3-Methyl-2-oxobutanoic acid

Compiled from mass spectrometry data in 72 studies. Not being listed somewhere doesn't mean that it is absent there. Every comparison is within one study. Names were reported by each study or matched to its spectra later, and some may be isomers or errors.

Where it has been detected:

- blood plasma (Homo sapiens): 14 studies
- blood serum (Mus musculus): 7 studies
- blood serum (Homo sapiens): 6 studies
- blood plasma (Mus musculus): 5 studies
- feces (Homo sapiens): 3 studies
- liver (Mus musculus): 3 studies
- K562 cells (Homo sapiens): 2 studies
- urine (Homo sapiens): 2 studies
- cecal contents (Mus musculus): 2 studies
- feces (Mus musculus): 2 studies
- bone marrow-derived macrophages (Mus musculus): 2 studies
- edible part (Allium cepa): 1 study
- edible part (Allium sativum): 1 study
- skeletal muscle (Bos taurus): 1 study
- edible part (Capsicum annuum): 1 study
- larva (Danio rerio): 1 study
- edible part (Daucus carota): 1 study
- edible part (Fragaria x ananassa): 1 study
- scalp (Homo sapiens): 1 study
- left ventricle (Homo sapiens): 1 study
- blood serum (Homo sapiens with Plasmodium falciparum): 1 study
- liver (Homo sapiens): 1 study
- fibroblasts (Homo sapiens): 1 study
- fallopian tube epithelial cells (Homo sapiens): 1 study
- ovarian cancer cells (Homo sapiens): 1 study
- right ventricle (Homo sapiens): 1 study
- red blood cells (Homo sapiens): 1 study
- cerebrospinal fluid (Homo sapiens): 1 study
- HEK293 cells (Homo sapiens): 1 study
- blood (Homo sapiens): 1 study
- edible part (Lactuca sativa): 1 study
- blood plasma (Macaca mulatta): 1 study
- brain (Mesocricetus auratus): 1 study
- cecal contents (Mus musculus with Clostridioides difficile): 1 study
- blood (Mus musculus): 1 study
- skeletal muscle (Mus musculus): 1 study
- soft tissue sarcoma (Mus musculus): 1 study
- cerebrospinal fluid (Mus musculus): 1 study
- blood plasma (Mus musculus with Plasmodium chabaudi): 1 study
- cecum (Mus musculus with Escherichia coli): 1 study
- cecum (Mus musculus): 1 study
- dorsal root ganglion (Mus musculus): 1 study
- colon contents (Mus musculus): 1 study
- small intestine (Mus musculus): 1 study
- colon mucosa (Mus musculus): 1 study
- feces (Mus musculus with Limosilactobacillus reuteri): 1 study
- kidney (Mus musculus): 1 study
- brain (Mus musculus): 1 study
- bronchoalveolar lavage fluid (Mus musculus): 1 study
- MPNST cell lines (Mus musculus): 1 study
- gastrocnemius muscle (Mus musculus): 1 study
- edible part (Musa acuminata): 1 study
- edible part (Ocimum basilicum): 1 study
- rumen fluid (Ovis aries): 1 study
- hippocampus (Rattus norvegicus): 1 study
- right ventricle (Rattus norvegicus): 1 study
- blood plasma (Rattus norvegicus): 1 study
- edible part (Solanum tuberosum): 1 study
- edible part (Spinacia oleracea): 1 study
- cultured cells (Trypanosoma brucei brucei): 1 study
- edible part (Zea mays): 1 study
- feces (microbial community with Homo sapiens): 1 study

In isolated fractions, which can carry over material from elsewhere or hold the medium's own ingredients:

- culture medium (Mus musculus): 1 study

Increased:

- whole blood of human donors | maple syrup urine disease vs healthy control | 3.6x (n=3)
- serum of children | Plasmodium falciparum malaria vs before infection | 1.5x (n=99)
- cecal content of cefoperazone-treated adult C57BL/6 mice | 24 h after C. difficile challenge vs before challenge | 8.3x (n=7)
- cecal content of cefoperazone-treated adult C57BL/6 mice | 30 h after C. difficile challenge vs before challenge | 2.8x (n=7)
- caecal contents of adult male conventional C57BL/6J mice | restraint stress (collected 45 min later) vs naive | 1.9x (n=7)
- mouse Ift88-null kidney cells | Ift88 knockout vs Ift88 rescue | 2.4x (n=6)